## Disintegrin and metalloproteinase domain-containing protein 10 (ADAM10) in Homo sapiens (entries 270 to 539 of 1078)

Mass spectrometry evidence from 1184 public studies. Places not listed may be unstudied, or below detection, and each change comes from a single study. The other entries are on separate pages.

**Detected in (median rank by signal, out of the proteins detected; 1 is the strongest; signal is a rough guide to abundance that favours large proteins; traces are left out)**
  amniotic fluid cells | rank 1000 of 1800 (3 studies, 1000 to 1200)
  IGROV1 cells | rank 1800 of 5200 (1 study)
  Hs 766T cells | rank 1300 of 2700 (1 study)
  AML blasts | rank 1900 of 5800 (2 studies, 1700 to 2100)
  esophagus | rank 1700 of 4600 (4 studies, 1400 to 2300)
  lung microvascular endothelial cells | rank 1700 of 4600 (1 study)
  HCT-15 cells | rank 1900 of 5900 (2 studies)
  colon mucosa | rank 1500 of 3700 (4 studies, 1000 to 2000)
  skin mast cells | rank 1300 of 2900 (1 study)
  cultured adipocytes | rank 1900 of 6000 (1 study)
  WI-38 cells | rank 1300 of 2500 (1 study)
  kidney | rank 1600 of 3900 (5 studies, 1300 to 2100)
  osteosarcoma cells | rank 2100 of 7100 (1 study)
  PSN1 cells | rank 2400 of 8900 (1 study)
  ME-1 cells | rank 1900 of 5800 (1 study)
  MOLM-13 cells | rank 1900 of 5800 (3 studies, 1700 to 3000)
  ECRF24 cells | rank 1400 of 3300 (1 study)
  lung | rank 1800 of 5300 (6 studies, 620 to 2500)
  ovarian tumor | rank 2200 of 7300 (3 studies, 1500 to 2700)
  CFPAC-1 cells | rank 1200 of 2200 (2 studies, 1000 to 1300)
  SD-1 cells | rank 1900 of 5700 (1 study)
  MUTZ-3 cells | rank 1600 of 4200 (1 study)
  honeycomb cyst airway | rank 1500 of 3500 (1 study)
  OCI-AML3 cells | rank 1700 of 4300 (3 studies, 1500 to 2500)
  monocytes | rank 1400 of 2900 (4 studies, 1100 to 2500)
  fibroblasts (Homo sapiens with Human betaherpesvirus 5) | rank 2100 of 6900 (1 study)
  HFFF2 cells (Homo sapiens with Human betaherpesvirus 5) | rank 2100 of 6800 (1 study)
  SEM cells | rank 2300 of 8100 (1 study)
  LNCaP AI cells | rank 2100 of 6700 (1 study)
  iPSC-derived cardiomyocytes | rank 2000 of 6400 (4 studies, 1500 to 3400)
  feces (microbial community with Homo sapiens) | rank 1000 of 1600 (1 study)
  JHOC-5 cells | rank 2100 of 6900 (2 studies, 1700 to 2500)
  MKN45 cells | rank 1300 of 2400 (1 study)
  pancreatic tumor | rank 2200 of 7600 (3 studies, 1700 to 2400)
  HT-1080 cells | rank 2000 of 6200 (4 studies, 1300 to 2900)
  MNT-1 cells | rank 1900 of 5800 (2 studies, 1700 to 2200)
  colon | rank 1700 of 4400 (7 studies, 1200 to 2100)
  umbilical vein endothelial cells | rank 2000 of 5900 (3 studies, 1700 to 3000)
  SW620 cells | rank 2100 of 6500 (5 studies, 1200 to 3000)
  THP-1 cells (Homo sapiens with Mycobacterium marinum) | rank 1400 of 3100 (1 study)
  urothelial tumoroids | rank 1600 of 3800 (1 study)
  KM12C cells | rank 2100 of 6800 (1 study)
  skull bone marrow | rank 1700 of 4300 (1 study)
  synovial membrane | rank 2200 of 7000 (1 study)
  HFE145 cells | rank 1300 of 2400 (1 study)
  AsPC-1 cells | rank 1600 of 4000 (3 studies, 960 to 2300)
  bone marrow mesenchymal stem cells | rank 2200 of 7100 (1 study)
  monocyte-derived dendritic cells | rank 1200 of 2100 (1 study)
  bone marrow plasma cells | rank 1800 of 4900 (2 studies, 1700 to 2000)
  dermal lymphatic endothelial cells | rank 1800 of 4600 (1 study)
  lung tumor | rank 2000 of 5700 (4 studies, 1000 to 3900)
  podocytes | rank 1400 of 2900 (1 study)
  T cells | rank 1700 of 4400 (5 studies, 1200 to 2400)
  MOLT-4 cells | rank 2000 of 5600 (2 studies, 1700 to 2200)
  Huh7 cells | rank 2300 of 7400 (9 studies, middle half 1500 to 2500)
  jejunal enteroids | rank 2200 of 6700 (1 study)
  CCRF-CEM cells | rank 1600 of 3600 (1 study)
  aortic smooth muscle cells | rank 1900 of 5300 (1 study)
  Huh7 cells (Homo sapiens with Severe acute respiratory syndrome coronavirus 2) | rank 2000 of 5900 (2 studies, 1600 to 2400)
  MV4-11 cells | rank 2100 of 6300 (6 studies, 1600 to 2900)
  U1 cells (Homo sapiens with Human immunodeficiency virus 1) | rank 2100 of 6400 (1 study)
  HPAC cells | rank 1300 of 2400 (3 studies, 1200 to 1300)
  MEL202 R625G-DEG cells | rank 2400 of 7900 (1 study)
  monocytes (Homo sapiens with Zika virus) | rank 1400 of 2800 (1 study)
  olfactory bulb | rank 1500 of 3000 (2 studies, 1000 to 1900)
  pelvis bone marrow | rank 2000 of 5500 (1 study)
  cerebellum | rank 1600 of 3700 (3 studies, 1500 to 1900)
  NT2-D1 cells | rank 1900 of 4800 (1 study)
  tumor pericytes | rank 2000 of 5600 (1 study)
  bronchial epithelial cells | rank 1800 of 4600 (2 studies, 1500 to 2100)
  T24 cells | rank 2400 of 7700 (2 studies, 2000 to 2800)
  motor cortex | rank 1500 of 3000 (1 study)
  pheochromocytoma cells | rank 1600 of 3600 (1 study)
  pluripotent stem cells | rank 2000 of 5600 (1 study)
  HFF-1 cells (Homo sapiens with Monkeypox virus) | rank 1500 of 3000 (1 study)
  EOL-1 cells | rank 2100 of 5900 (1 study)
  cholangiocytes | rank 2300 of 7500 (1 study)
  retinal pigment epithelium | rank 2300 of 7100 (1 study)
  Caco-2 cells (Homo sapiens with Severe acute respiratory syndrome coronavirus 2) | rank 1900 of 5100 (4 studies, 1400 to 2300)
  meibomian gland carcinoma cells | rank 1700 of 3800 (1 study)
  HCT116 cells | rank 2100 of 5900 (26 studies, middle half 1700 to 2700)
  rectal cancer | rank 1700 of 4000 (1 study)
  fibroblasts | rank 2300 of 7000 (4 studies, 1600 to 2800)
  Capan-2 cells | rank 1300 of 2400 (3 studies, 1200 to 1400)
  BJ fibroblasts | rank 1400 of 2500 (1 study)
  transplanted colon organoids | rank 1900 of 4700 (1 study)
  BE(2)-C cells | rank 2000 of 5400 (2 studies, 2000 to 2100)
  MDA-MB-231 cells | rank 1900 of 4700 (33 studies, middle half 1700 to 2500)
  vertebra bone marrow | rank 2000 of 5400 (1 study)
  bone marrow stromal stem cells | rank 1700 of 3700 (1 study)
  vertebra | rank 2100 of 5700 (1 study)
  breast tumor | rank 1900 of 4600 (5 studies, 1100 to 3200)
  HepG2 cells | rank 2200 of 6400 (18 studies, middle half 1600 to 2600)
  hippocampus | rank 1800 of 4200 (3 studies, 1400 to 2500)
  Huh7 cells (Homo sapiens with SARS coronavirus) | rank 2300 of 6500 (1 study)
  OCI-AML2 cells | rank 2000 of 5200 (2 studies, 1700 to 2300)
  pancreatic islets | rank 1900 of 4700 (3 studies, 1700 to 2300)
  MD55A3 cells | rank 2500 of 7700 (1 study)
  Merkel cell carcinoma xenograft tumor (Homo sapiens with Mus musculus) | rank 2900 of 11000 (1 study)
  low-density neutrophils | rank 1600 of 3200 (1 study)
  SUIT-2 cells | rank 1400 of 2500 (1 study)
  CD4+CCR6+ T cells | rank 2000 of 5000 (1 study)
  SW480 cells | rank 2400 of 7400 (6 studies, 1900 to 3600)
  NCH82 cells | rank 1400 of 2600 (1 study)
  cancer cell lines | rank 2400 of 6900 (2 studies, 1800 to 2900)
  cardiac fibroblasts | rank 1800 of 3900 (1 study)
  skull | rank 2000 of 5100 (1 study)
  HFF-1 cells (Homo sapiens with Human betaherpesvirus 5) | rank 2000 of 5100 (1 study)
  breast | rank 2300 of 6600 (2 studies, 2200 to 2400)
  pancreatic ductal adenocarcinoma xenograft (Homo sapiens with Mus musculus) | rank 1500 of 2800 (1 study)
  T47D cells | rank 2000 of 4700 (4 studies, 1600 to 2200)
  ileum | rank 1700 of 3500 (1 study)
  SGBS preadipocytes | rank 1500 of 2600 (1 study)
  HFF-1 cells | rank 2100 of 5400 (3 studies, 1400 to 2500)
  skin tumor | rank 2300 of 6500 (1 study)
  epithelium overlying fibroblastic foci | rank 1400 of 2500 (1 study)
  colon submucosa/wall | rank 1600 of 3000 (1 study)
  BT12 cells | rank 1400 of 2400 (1 study)
  KMS-34 cells | rank 2000 of 4700 (1 study)
  NCI-H660 cells | rank 2800 of 9500 (1 study)
  RPTEC/TERT1 cells | rank 1500 of 2700 (1 study)
  synovial fibroblasts | rank 2200 of 6000 (1 study)
  HPAF-II cells | rank 1500 of 2700 (3 studies, 1100 to 1600)
  heart | rank 1900 of 4200 (1 study)
  pancreatic stroma | rank 2100 of 5300 (1 study)
  tumor | rank 2300 of 6200 (1 study)
  tonsil | rank 2000 of 5000 (1 study)
  perirhinal cortex | rank 2000 of 4900 (1 study)
  carotid atherosclerotic plaque | rank 1900 of 4400 (1 study)
  hepatocyte-like cells | rank 1700 of 3300 (1 study)
  EGI-1 cells | rank 2200 of 5800 (1 study)
  neural progenitor cells | rank 2500 of 7500 (2 studies)
  AGS cells | rank 2100 of 5300 (3 studies, 1800 to 3000)
  SW1710 cells | rank 1500 of 2500 (1 study)
  mesenchymal stem cells | rank 2300 of 6300 (3 studies, 1600 to 3000)
  epidermal keratinocytes | rank 1700 of 3400 (2 studies, 1200 to 2200)
  H4 cells | rank 2100 of 5100 (1 study)
  HFFF-TERT fibroblasts (Homo sapiens with Human betaherpesvirus 5) | rank 2500 of 7000 (2 studies, 2400 to 2500)
  HFFF-TERT fibroblasts (Homo sapiens with human cytomegalovirus) | rank 2200 of 5800 (1 study)
  NUGC-4 cells | rank 1400 of 2300 (1 study)
  cardiac organoids | rank 2100 of 5200 (2 studies, 1900 to 2400)
  SNU-423 cells | rank 2400 of 6600 (1 study)
  HMy2.C1R cells | rank 2600 of 7700 (1 study)
  placenta | rank 1500 of 2500 (1 study)
  myoblasts (Homo sapiens with Zika virus) | rank 1700 of 3300 (1 study)
  brain | rank 2000 of 4500 (4 studies, 1500 to 2900)
  A673 cells | rank 2300 of 5900 (2 studies, 1700 to 2800)
  intestinal epithelial cell monolayers | rank 2200 of 5500 (1 study)
  NCI-H292 cells | rank 1300 of 2000 (1 study)
  myoblasts | rank 1700 of 3400 (1 study)
  786-O cells | rank 1400 of 2200 (1 study)
  1BR3-hTERT cells | rank 2600 of 7400 (1 study)
  visceral adipose tissue | rank 1400 of 2300 (1 study)
  KGN cells | rank 2000 of 4600 (2 studies, 1900 to 2100)
  brain organoids (Homo sapiens with Oropouche virus) | rank 2200 of 5200 (1 study)
  Huh-7 Lunet cells | rank 1600 of 2700 (1 study)
  HAP1 cells | rank 2600 of 7100 (9 studies, middle half 1600 to 3100)
  glioblastoma cells | rank 2600 of 7200 (3 studies, 2500 to 3300)
  CA1 region of hippocampus | rank 2200 of 5300 (1 study)
  CD34+ hematopoietic stem/progenitor cells | rank 2500 of 7000 (1 study)
  hepatic progenitor cells | rank 1800 of 3400 (1 study)
  U-87 MG cells | rank 2700 of 7900 (2 studies, 2600 to 2800)
  iPSC-derived neuronal cells | rank 2700 of 7600 (1 study)
  iPSC-derived neurons | rank 2500 of 6800 (6 studies, 970 to 3700)
  fibroblasts (Homo sapiens with Murine respirovirus) | rank 2600 of 7300 (1 study)
  medulloblastoma tumor | rank 2800 of 8300 (1 study)
  NCI-H1975 cells | rank 2800 of 7900 (1 study)
  BT40 cells | rank 2100 of 4600 (1 study)
  pericytes (Homo sapiens with Human immunodeficiency virus 1 with Severe acute respiratory syndrome coronavirus 2) | rank 2500 of 6500 (1 study)
  IMR-90 cells | rank 2700 of 7500 (1 study)
  meninges | rank 1700 of 3100 (1 study)
  SW1990 cells | rank 2600 of 7000 (1 study)
  92-1 cells | rank 1700 of 2900 (1 study)
  AC16 cells (Homo sapiens with Severe acute respiratory syndrome coronavirus 2) | rank 2100 of 4400 (1 study)
  DLD-1 cells | rank 2000 of 4200 (8 studies, middle half 1800 to 2400)
  melanoma | rank 2700 of 7400 (2 studies, 2100 to 3200)
  pericytes (Homo sapiens with Severe acute respiratory syndrome coronavirus 2) | rank 2500 of 6500 (1 study)
  OMM2.3 cells | rank 1800 of 3300 (1 study)
  embryoid bodies | rank 2700 of 7200 (1 study)
  HSMM-C3 cells | rank 2000 of 4100 (1 study)
  temporal lobe | rank 1900 of 3800 (1 study)
  MCF-7 cells | rank 2300 of 5400 (23 studies, middle half 2000 to 3000)
  occipital cortex | rank 2000 of 3800 (1 study)
  nasal epithelium ALI culture | rank 2100 of 4300 (1 study)
  granulosa cells | rank 2300 of 5200 (2 studies, 2200 to 2300)
  H1299 cells | rank 2700 of 7300 (3 studies, 1500 to 2900)
  bone marrow mesenchymal stromal cells | rank 2200 of 4800 (2 studies, 1900 to 2500)
  intestine | rank 1500 of 2200 (1 study)
  memory T cells | rank 2400 of 5500 (1 study)
  naive T cells | rank 2300 of 5400 (1 study)
  T-REx-293 cells | rank 3000 of 8900 (1 study)
  Caki-2 cells | rank 1800 of 3300 (1 study)
  SK-N-SH cells (Homo sapiens with Severe acute respiratory syndrome coronavirus 2) | rank 2200 of 4600 (1 study)
  LUHMES cells | rank 2200 of 4700 (2 studies, 2100 to 2300)
  pericytes | rank 2600 of 6500 (1 study)
  medulloblastoma | rank 2800 of 7700 (2 studies, 2800 to 2900)
  K562 cells | rank 2500 of 6200 (18 studies, middle half 2100 to 2800)
  epidermis | rank 1600 of 2600 (1 study)
  HBEC3-KT cells | rank 2200 of 4600 (1 study)
  pancreatic stellate cells | rank 2100 of 4200 (1 study)
  KURAMOCHI cells | rank 2300 of 5100 (1 study)
  U2OS cells | rank 2600 of 6600 (13 studies, middle half 2300 to 3000)
  P12-ICHIKAWA cells | rank 1900 of 3300 (1 study)
  SK-MEL-239 cells | rank 2200 of 4700 (1 study)
  Ishikawa cells | rank 2400 of 5400 (2 studies, 2300 to 2500)
  SK-N-BE(2) cells | rank 2600 of 6600 (2 studies, 2500 to 2800)
  MCF10A cells | rank 2800 of 7200 (5 studies, 1500 to 3300)
  nasal epithelium ALI culture (Homo sapiens with Severe acute respiratory syndrome coronavirus 2) | rank 2200 of 4300 (1 study)
  skin | rank 2300 of 5000 (4 studies, 1300 to 2600)
  OCI cells | rank 1800 of 2900 (1 study)
  skin fibroblasts | rank 2100 of 4300 (8 studies, middle half 1800 to 2300)
  kidney organoids | rank 2000 of 3800 (2 studies, 1900 to 2200)
  mesangial cells | rank 2700 of 6800 (1 study)
  SCC-25 cells | rank 1900 of 3300 (1 study)
  glioblastoma stem cells | rank 1600 of 2500 (1 study)
  glioma stem cells | rank 2800 of 7000 (3 studies, 2100 to 3600)
  NCI-H1568 cells | rank 2800 of 7200 (1 study)
  KM12SM cells | rank 2700 of 6700 (1 study)
  anterior lens capsule | rank 2500 of 5500 (1 study)
  colorectal tumor | rank 2100 of 4000 (5 studies, 1800 to 2300)
  premotor cortex | rank 2000 of 3700 (1 study)
  HPNE cells | rank 2300 of 4900 (1 study)
  leukemic stem/progenitor cells | rank 3000 of 7800 (1 study)
  dermal microvascular endothelial cells | rank 2700 of 6700 (2 studies, 2600 to 2900)
  urothelial tumor cells | rank 2000 of 3700 (1 study)
  293T cells (Homo sapiens with Severe acute respiratory syndrome coronavirus 2) | rank 2900 of 7600 (1 study)
  Huh7 cells (Homo sapiens with MERS coronavirus) | rank 2800 of 6900 (1 study)
  RPE1 cells | rank 2400 of 5100 (2 studies)
  ERα-CALUX cells | rank 2300 of 4700 (1 study)
  hTERT-BJ-5ta fibroblasts | rank 1600 of 2300 (1 study)
  A549 cells (Homo sapiens with Influenza B virus) | rank 2500 of 5300 (1 study)
  GSC456 glioblastoma stem cells | rank 2800 of 7000 (1 study)
  PC-3 cells | rank 2700 of 6400 (9 studies, middle half 1900 to 3000)
  Ramos cells | rank 2800 of 6600 (3 studies, 2400 to 3000)
  alveolar type 2 epithelial cells | rank 1700 of 2600 (1 study)
  KM12 cells | rank 2500 of 5500 (2 studies, 2400 to 2700)
  pleura | rank 2600 of 5500 (1 study)
  293T cells | rank 3000 of 7600 (1 study)
  iPSC-derived cardiomyocyte differentiation culture | rank 2300 of 4400 (1 study)
  BJ-5ta cells | rank 2700 of 6400 (1 study)
  iPS cells | rank 2300 of 4300 (3 studies, 2000 to 2500)
  HFFF-TERT fibroblasts (Homo sapiens with Vaccinia virus) | rank 2900 of 6900 (2 studies, 1900 to 3900)
  cortical organoids | rank 2600 of 5400 (2 studies, 2100 to 3000)
  hepatocytes | rank 2500 of 5100 (3 studies, 2400 to 3100)
  CD34+ bone marrow cells | rank 2200 of 4100 (1 study)
  HEK293A cells | rank 2300 of 4400 (1 study)
  A1847 cells | rank 2300 of 4400 (1 study)
  A375 cells | rank 2700 of 6200 (10 studies, middle half 2000 to 3200)
  VCaP cells | rank 2800 of 6300 (2 studies, 2700 to 2800)
  entorhinal cortex | rank 2400 of 4800 (1 study)
  liver | rank 2400 of 4900 (13 studies, middle half 2400 to 2900)
  MelJuSo cells | rank 2800 of 6700 (1 study)
  thyroid gland | rank 2300 of 4100 (2 studies, 1900 to 2600)
  PEER cells | rank 2000 of 3400 (1 study)
  SH-SY5Y cells | rank 3200 of 8000 (10 studies, middle half 2800 to 4100)
  RKO cells | rank 2800 of 6500 (6 studies, 2500 to 3400)
  CD8+ T cell clones | rank 1900 of 2800 (1 study)
  cardiac microtissue | rank 2000 of 3300 (1 study)
  frontal cortex | rank 2300 of 4100 (3 studies, 1200 to 2500)
  jejunal mucosa | rank 2800 of 6400 (1 study)
  SK-HEP-1 cells | rank 2100 of 3600 (1 study)
  germinal vesicle oocytes | rank 2800 of 6000 (1 study)
  HEK293 cells | rank 2900 of 6800 (32 studies, middle half 2400 to 3300)
  telencephalic organoids | rank 2700 of 5900 (1 study)
  LS174T cells | rank 2500 of 4700 (2 studies, 2300 to 2600)
  HD-MB03 cells | rank 2400 of 4300 (2 studies, 2300 to 2500)
  HepAD38 cells | rank 2400 of 4400 (1 study)
  skin-derived mast cells | rank 2300 of 4100 (1 study)
  coronary artery endothelial cells | rank 2500 of 4700 (3 studies, 720 to 2900)
  activated CD4+ T cells | rank 2100 of 3400 (1 study)